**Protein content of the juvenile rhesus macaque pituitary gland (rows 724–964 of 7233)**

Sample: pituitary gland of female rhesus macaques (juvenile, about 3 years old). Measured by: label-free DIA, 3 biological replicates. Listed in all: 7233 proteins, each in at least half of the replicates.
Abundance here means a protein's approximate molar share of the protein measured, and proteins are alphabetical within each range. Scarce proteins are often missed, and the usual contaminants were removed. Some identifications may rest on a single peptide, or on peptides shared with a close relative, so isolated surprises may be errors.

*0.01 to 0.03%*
A0A059TER6 Microtubule-associated protein
A0A1D5Q0S1
A0A1D5Q2Z9
A0A1D5Q6M9
A0A1D5Q9J1
A0A1D5QA62
A0A1D5QD87
A0A1D5QE69
A0A1D5QFW7
A0A1D5QHE4
A0A1D5QKD3
A0A1D5QMI0
A0A1D5QPG0
A0A1D5QQW6
A0A1D5QR26
A0A1D5QSQ9
A0A1D5R0G7
A0A1D5R1D9
A0A1D5R393
A0A1D5R9W7
A0A1D5RCH4
A0A1D5RD80
A0A1D5RF77
ACLY ATP-citrate synthase [A0A1D5QVG7]
ACTN4 Actinin alpha 4 [A0A1D5QZ63]
AGR2 Anterior gradient 2, protein disulphide isomerase family member [F7HNR1]
AGRN Agrin [H9FU64]
AK2 Adenylate kinase 2, mitochondrial [A0A1D5QK39]
AKR7L Aldo-keto reductase family 7, member A2 (aflatoxin aldehyde reductase) [F7FSG0]
ALDH6A1 Methylmalonate-semialdehyde/malonate-semialdehyde dehydrogenase [acylating], mitochondrial [F7E2B9]
ALDH7A1 Alpha-aminoadipic semialdehyde dehydrogenase [H9FV16]
ANP32B Acidic leucine-rich nuclear phosphoprotein 32 family member [A0A1D5Q4B1]
ANXA11 Annexin [F7G8I3]
AP2M1 AP-2 complex subunit mu [H9FPP5]
ARHGAP36 Rho GTPase activating protein 36 [A0A1D5QAF2]
ARHGDIA Rho GDP-dissociation inhibitor 1 [H9FB02]
ARL8B ADP-ribosylation factor-like protein 8B [F7F1D7]
ARPC2 Arp2/3 complex 34 kDa subunit [A0A1D5RJ31]
ATIC Bifunctional purine biosynthesis protein ATIC [G7N8U6]
ATP5I ATP synthase F(0) complex subunit e, mitochondrial [H9FVS9]
ATP6AP1 ATPase H+ transporting accessory protein 1 [I2CYP6]
ATP8 ATP synthase complex subunit 8 [A0A088CE98]
ATP8A1 Phospholipid-transporting ATPase [F7F3Y6]
BCAP31 B-cell receptor-associated protein [F7ESN9]
BCAT1 Branched-chain-amino-acid aminotransferase [F6VFZ3]
BLVRB Flavin reductase (NADPH) [G7NLH4]
CADPS Calcium dependent secretion activator [A0A1D5Q8K9]
CARNS1 Carnosine synthase 1 [A0A1D5RJN0]
CBR1 Carbonyl reductase (NADPH) [F7D1C5]
CCT5 T-complex protein 1 subunit epsilon [A0A1D5Q8I4]
CD200 OX-2 membrane glycoprotein [F6XT18]
CFAP44 Cilia- and flagella-associated protein 44 [F6YHK3]
CKAP4 Cytoskeleton-associated protein 4 [I0FNS0]
CLTCL1 Clathrin heavy chain [A0A1D5RG48]
COPG1 Coatomer subunit gamma [H9FRE4]
COPZ1 Coatomer subunit zeta [I0FQ09]
COX7C Cytochrome c oxidase subunit 7C, mitochondrial [A0A1D5QG74]
CRABP1 Cellular retinoic acid binding protein 1 [F7HEV1]
CRIP2 Cysteine-rich protein 2 [H9FQ52]
CTBP2 C-terminal-binding protein 2 [F7HTC6]
CYC1 Cytochrome c1, heme protein, mitochondrial [F7DMP6]
DDAH1 Dimethylarginine dimethylaminohydrolase 1 [F7HB67]
DES Desmin [F7ERR2]
DHX15 ATP-dependent RNA helicase DHX15 [F6YQX3]
DYNLRB1 Dynein light chain roadblock [F7B1L6]
EGK_00189 phosphopyruvate hydratase [G7MGS1]
EGK_00474 RRM domain-containing protein [G7MI10]
EGK_10871 U1 small nuclear ribonucleoprotein 70 kDa [G7NLM4]
EGK_11300 BHLH domain-containing protein [G7MKC0]
EGK_13229 Brain-specific antigen PCP-4 [G7MMR4]
EGK_14010 26S proteasome regulatory subunit 7 [G7MM23]
EGK_14499 Adenylyl cyclase-associated protein [G7MQS9]
EML2 Echinoderm microtubule-associated protein-like 2 isoform 1 [H9F9C7]
EPHX1 Epoxide hydrolase [F6XTA5]
EPRS Bifunctional glutamate/proline--tRNA ligase [I0FPX4]
ERICH3 Quinone oxidoreductase [F7GRD2]
F1D884 Anti-quaternary epitope monoclonal antibody heavy chain
F1D888 Anti-quaternary epitope monoclonal antibody light chain
F6S3E9
F6SSZ5
F6STY8
F6X8A9
F6ZLR4
F7C7H6
F7CPK8
F7ESV5
F7GXQ7
F7HE56
F7HH64
F7HSK3
FKBP3 peptidylprolyl isomerase [A0A1D5RJL3]
GARS1 Glycine--tRNA ligase [H9FSS9]
GLRX Glutaredoxin-1 [F7GJV9]
GMPPB Mannose-1-phosphate guanylyltransferase catalytic subunit beta [F7GRE3]
GNL1 Guanine nucleotide-binding protein-like 1 [G7MRF1]
GPX1 Glutathione peroxidase [F7GVP7]
GSTM4 Glutathione S-transferase [H9EYD9]
GTF2I General transcription factor II-I [A0A1D5Q4U1]
GYG1 glycogenin glucosyltransferase [A0A1D5RA91]
HDGF Heparin binding growth factor [H9EWD6]
HDHD2 Haloacid dehalogenase-like hydrolase domain-containing protein 2 [H9EV26]
HDLBP Vigilin [H9FTN7]
HM13 Histocompatibility minor 13 [F7BY21]
HPRT1 Hypoxanthine phosphoribosyltransferase [H9EQK3]
HSPB1 Heat shock protein beta-1 [F6XTF7]
IGFBP2 Insulin-like growth factor-binding protein 2 [H9F8W4]
ISYNA1 Inositol-3-phosphate synthase 1 [F6Z5Z5]
KIF5C Kinesin-like protein [F7H648]
LOC106992427 RNA-binding protein 14 [G7NC47]
LOC697670 Endosome/lysosome-associated apoptosis and autophagy regulator 1 [F7GWW0]
LRPPRC Leucine-rich PPR motif-containing protein, mitochondrial [H9FNG0]
LSM3 U6 snRNA-associated Sm-like protein LSm3 [F7DGD8]
LY6H Lymphocyte antigen 6H [A0A1D5RE30]
MACROH2A2 Core histone macro-H2A [F7GWS8]
MAPRE3 Microtubule-associated protein RP/EB family member 3 [F7B5Z1]
ME1 Malic enzyme [G7MPT7]
MESD LRP chaperone MESD [G7MYN0]
MGST2 Microsomal glutathione S-transferase 2 [F6RJ20]
MLEC Malectin [F7HJM2]
NAGK N-acetyl-D-glucosamine kinase [F6WHT9]
NDUFA13 NADH dehydrogenase [ubiquinone] 1 alpha subcomplex subunit 13 [I0FJX5]
NDUFA4 Cytochrome c oxidase subunit NDUFA4 [G7MLT0]
NDUFB4 NADH dehydrogenase [ubiquinone] 1 beta subcomplex subunit 4 [F7GV51]
NDUFS2 NADH dehydrogenase [ubiquinone] iron-sulfur protein 2, mitochondrial [H9FMK6]
NDUFV2 NADH dehydrogenase [ubiquinone] flavoprotein 2, mitochondrial [F7HLZ3]
NIPSNAP1 Nipsnap homolog 1 [H9G114]
NQO1 NAD(P)H dehydrogenase [quinone] 1 [A0A1D5QSF4]
NUDT3 Small ribosomal subunit protein eS10 [F6TQP3]
OGDH 2-oxoglutarate dehydrogenase complex component E1 [H9FV08]
OTUB1 Ubiquitin thioesterase OTUB1 [H9FBH2]
PA2G4 Proliferation-associated protein 2G4 [I0FGA6]
PAFAH1B1 Platelet-activating factor acetylhydrolase IB subunit alpha [F7AE78]
PARP1 Poly [ADP-ribose] polymerase [H9FQ77]
PFN2 Profilin [H9ENP0]
PGLS 6-phosphogluconolactonase [H9FSJ0]
PHPT1 14 kDa phosphohistidine phosphatase [H9ER03]
PLP2 Proteolipid protein 2 [F6VM49]
PPA1 Inorganic pyrophosphatase [H9EP38]
PPME1 Protein phosphatase methylesterase 1 [F7HS20]
PRELP Prolargin [F7FA61]
PRPF8 Pre-mRNA-processing-splicing factor 8 [G7NHM1]
PSIP1 PC4 and SFRS1-interacting protein [H9ETF8]
PSMA5 Proteasome subunit alpha type [I0FTI7]
PSMB5 Proteasome subunit beta [G7MX33]
PSMD2 26S proteasome non-ATPase regulatory subunit 2 [F6R1X3]
PSME2 Proteasome activator complex subunit 2 [F7FF43]
RAB13 Ras-related protein Rab-13 [I0FJZ6]
RALY RALY heteroous nuclear ribonucleoprotein [F7EG42]
RHOT1 Mitochondrial Rho GTPase [H9ENC6]
RPL13 60S ribosomal protein L13 [F7ES75]
RPL6 60S ribosomal protein L6 [F6WKH0]
RPS11 Small ribosomal subunit protein uS17 [F6T7U9]
RPS17 Small ribosomal subunit protein eS17 [F6U8N3]
RPS19 Small ribosomal subunit protein eS19 [F6YVX1]
RPS8 40S ribosomal protein S8 [F7DV33]
RTN1 Reticulon [I2CY00]
RTN3 Reticulon [H9Z0L1]
RUVBL2 RuvB-like helicase [F6ZUY6]
SARNP SAP domain-containing ribonucleoprotein [H9EQN2]
SCCPDH Saccharopine dehydrogenase-like oxidoreductase [I0FIL6]
SEC11C Signal peptidase complex catalytic subunit SEC11 [A0A1D5RIY6]
SEC23B Protein transport protein SEC23 [G7N322]
SERPINA3 Alpha-1-antichymotrypsin [F6SL79]
SERPINI1 Neuroserpin [F6V360]
SF3B3 Splicing factor 3B subunit 3 [G7NQQ5]
SLC25A12 Calcium-binding mitochondrial carrier protein Aralar1 [F7F2U3]
SNX3 Sorting nexin-3 [F6W8H1]
SPOCK1 Testican-1 [H9FYV6]
SRP14 Signal recognition particle 14 kDa protein [A0A1D5RHB4]
SRSF6 Serine and arginine rich splicing factor 6 [H9FYE8]
SSBP1 Single-stranded DNA-binding protein, mitochondrial [A0A1D5QD86]
SUB1 Activated RNA polymerase II transcriptional coactivator p15 [F7AF44]
SURF4 Surfeit locus protein 4 [F6Z001]
SYNRG Synergin gamma [F7GXT0]
SYPL1 Synaptophysin like 1 [F7B9I1]
TAGLN3 Transgelin [G7MK53]
TLN1 Talin 1 [F7HL22]
TMED9 Transmembrane emp24 domain-containing protein 9 [F6WAB3]
TMPO Thymopoietin [A0A1D5Q2B0]
TMX4 Thioredoxin related transmembrane protein 4 [F7HDA1]
TPPP Tubulin polymerization-promoting protein [F6YD17]
TRIM72 RNA-binding protein FUS [F6T5U5]
TSPAN13 Tetraspanin-13 [G7MLR5]
U2AF2 Splicing factor U2AF subunit [H9ELZ9]
UBE2D2 E2 ubiquitin-conjugating enzyme [I0FID8]
UBE2I Ubiquitin conjugating enzyme E2 I [F6PWX4]
UBE2M NEDD8-conjugating enzyme UBC12 [F6Z6D4]
UGP2 UTP--glucose-1-phosphate uridylyltransferase [A0A1D5Q169]
UQCRQ Cytochrome b-c1 complex subunit 8 [F6RLW7]
USO1 General vesicular transport factor p115 [H9ERT9]
VMA21 Vacuolar ATPase assembly integral membrane protein VMA21 [F7FG76]
VPS35 Vacuolar protein sorting-associated protein 35 [A0A1D5QC07]
WDR24 GATOR2 complex protein WDR24 [A0A1D5REC0]

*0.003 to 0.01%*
A0A1D5QG32
A0A1D5QKU8
A0A1D5R6X7
A0A1D5RJ46
ACOT13 Acyl-coenzyme A thioesterase 13 [F6PMY5]
ACOT7 palmitoyl-CoA hydrolase [A0A1D5QII6]
APEX1 DNA repair nuclease/redox regulator APEX1 [F7GIK6]
ARPC1A Actin-related protein 2/3 complex subunit [H9FNS7]
B4GAT1 Beta-1,4-glucuronyltransferase 1 [G7NC61]
BCLAF1 BCL2 associated transcription factor 1 [H9G2F9]
CAPS Calcyphosin [F7HI93]
COMMD10 COMM domain containing 10 [G7MVK8]
COPB1 Coatomer subunit beta [G7NDV5]
CPNE3 Copine-3 [A0A1D5R0P5]
CSE1L Exportin-2 [F7AUV0]
CTBP1 C-terminal-binding protein 1 [A0A1D5RJE7]
ECI1 Enoyl-CoA delta isomerase 1, mitochondrial [F6QGV0]
EEF1D Elongation factor 1-delta [H9FQW9]
EGK_01892 Torsin-1A-interacting protein 1 [G7MF61]
EGK_18323 Enhancer of rudimentary homolog [G7MYI6]
F11R Junctional adhesion molecule A [F6V2A5]
F6RSH7
F7HLH9
FAM169A Family with sequence similarity 169 member A [G7MUR4]
FARSB Phenylalanine--tRNA ligase beta subunit [H9ESI1]
FLNB Filamin B [F6YS66]
HEXB Beta-hexosaminidase [F7FNG8]
IDH3G Isocitrate dehydrogenase [NAD] subunit, mitochondrial [A0A1D5QTA6]
LSM7 U6 snRNA-associated Sm-like protein LSm7 [F6YRH7]
MAPK3 Mitogen-activated protein kinase [H9F856]
NPEPPS Aminopeptidase [F6TM63]
OXCT1 Succinyl-CoA:3-ketoacid-coenzyme A transferase [F7GQS5]
PAFAH1B2 Platelet-activating factor acetylhydrolase IB subunit alpha2 [F6WXP0]
PI4KA Phosphatidylinositol 4-kinase alpha [F6XII4]
PPA2 Inorganic pyrophosphatase [F6PNA5]
PSMD14 26S proteasome non-ATPase regulatory subunit 14 [A0A1D5Q405]
RPL32 Ribosomal protein L32 [F7B979]
RPL7 Large ribosomal subunit protein uL30 [F7DC09]
SDHB Succinate dehydrogenase [ubiquinone] iron-sulfur subunit, mitochondrial [A0A1D5QLV3]
SF3B1 Splicing factor 3B subunit 1 [G7N8K3]
SFXN1 Sidoreflexin [F7DBC0]
TCEAL6 Transcription elongation factor A like 6 [F6V1R2]
TRIM28 Transcription intermediary factor 1-beta [I2CWA1]
TWF1 Twinfilin-1 [A0A1D5QYB1]
TXNDC17 Thioredoxin domain-containing protein 17 [A0A1D5RCZ3]
TXNDC5 Thioredoxin domain-containing protein 5 [F7E4H1]
TXNL1 Thioredoxin-like protein 1 [A0A1D5R8L9]
USP14 Ubiquitin carboxyl-terminal hydrolase [A0A1D5QG07]